# SLC7A5 Blood-brain barrier large neutral amino acid transporter in Bos taurus

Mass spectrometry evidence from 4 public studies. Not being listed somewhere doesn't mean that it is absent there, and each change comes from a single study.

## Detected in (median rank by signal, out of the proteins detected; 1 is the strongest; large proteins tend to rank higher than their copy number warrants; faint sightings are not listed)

blastocyst: rank 1100 of 2300 (1 study)
myoblasts: rank 2700 of 4800 (1 study)

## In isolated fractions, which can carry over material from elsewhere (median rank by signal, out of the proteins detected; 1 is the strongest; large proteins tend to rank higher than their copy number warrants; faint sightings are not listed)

blood serum, filter-retained particles: rank 260 of 1100 (1 study)
rod outer segments, membranes: rank 660 of 2900 (1 study)